Neurospora crassa Acetolactate synthase (NCU07982)

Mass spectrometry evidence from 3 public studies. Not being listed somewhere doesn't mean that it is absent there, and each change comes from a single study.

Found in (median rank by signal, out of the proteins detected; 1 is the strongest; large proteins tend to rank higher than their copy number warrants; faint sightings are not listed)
- conidia [#150 of 3600 (1 study)]
- cultured cells [#160 of 3200 (2 studies, 96 to 220)]
- mycelium [#230 of 3600 (1 study)]